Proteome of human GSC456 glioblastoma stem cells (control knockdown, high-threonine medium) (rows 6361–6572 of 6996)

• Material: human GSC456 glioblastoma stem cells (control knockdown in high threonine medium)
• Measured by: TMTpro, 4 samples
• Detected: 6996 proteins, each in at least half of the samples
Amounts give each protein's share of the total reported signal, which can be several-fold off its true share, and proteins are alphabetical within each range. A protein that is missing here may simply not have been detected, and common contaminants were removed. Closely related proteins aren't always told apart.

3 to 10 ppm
ABHD6; ACAP3; ACTA2; ANKIB1; ARG1; ARHGEF3; ATF6; ATRN; ATXN7L3B; AUH; AURKA; BAIAP2L1; BCL7B; BCL9L; BET1; BNIP2; BTN3A1; C1orf53; C6orf136; CA14; CBLB; CBLL1; CBX4.
CCDC174; CCDC8; CCDC85C; CCDC97; CCNL2; CD59; CDC25B; CEMIP; CHD6; CHD7; CLDND1; CNTNAP3; CNTNAP3B; COA5; COP1; CRADD; CRYBG3; CSNK1D; DAAM1; DCAF13; DDHD2; DDO; DDX51.
DMAP1; DNTTIP2; DPH7; ECM1; EHBP1L1; EIF4EBP1; ENTPD6; EOGT; EPHB2; ERCC1; ERCC8; FAHD2B; FAM118A; FAM89A; FANCB; FCHSD2; FEM1B; FEZ1; FGFR1; FHIP1B; FHIP2B; FUCA1; GDF15.
GEN1; GGT5; GNB5; GNPTAB; GRN; GULP1; HLA-E; HMGCLL1; HMOX1; HOGA1; HOOK2; HSP90AB4P; HSPA1L; ID4; IFT57; IMP3; ITGA1; JAGN1; KAZN; KCMF1; KIF3C; KLHL7; KMT2A.
LCMT2; LIFR; LIN54; LY96; MACROH2A2; MAMLD1; MARF1; MAT1A; MB21D2; MED29; MLXIP; MPG; MPHOSPH8; MRPS12; NAA38; NAB1; NABP2; NDEL1; NDST1; NEK4; NEURL4; NOCT; NOL10.
NPAT; NPHP3; NUDT16L1; ORC6; PAXIP1; PBLD; PCLO; PDE4B; PHAF1; PIAS1; PIGX; PIK3CB; PIK3R1; PLD2; PLEKHF1; PLEKHG3; PLEKHJ1; POLK; POLL; PPM1L; PPP1R13L; PPP2R3A; PPT2.
PRKAR1B; PRKCE; PROX1; PSRC1; RAB11FIP2; RAB27A; RAB28; RAB36; RACGAP1; RAD51B; RAD51C; RALGAPA2; RBM19; RERE; RIC1; RIC8B; RIMKLB; RNF123; RNF167; RNF220; RSPRY1; SAPCD2; SARAF.
SECISBP2L; SESTD1; SFSWAP; SH3BP5L; SIPA1L3; SLC2A13; SLC35E3; SLC35F2; SLC9A1; SMARCAL1; SNRNP48; SNX29; SOCS6; SPRYD7; SRD5A3; SRSF12; STK25; SWI5; TANC2; TCN2; TDRD3; TFDP1; THAP12.
THEM4; TLE5; TMEM126B; TMEM219; TMEM222; TMEM237; TMEM94; TPGS1; TRPM4; TTC14; TTYH1; TUSC2; TWSG1; ULK1; UQCC4; USP33; UVRAG; VANGL1; VMA22; WASF3; WDCP; WNK2; YEATS2.
YIPF3; ZDHHC5; ZNF384; ZNF536; ZNF732.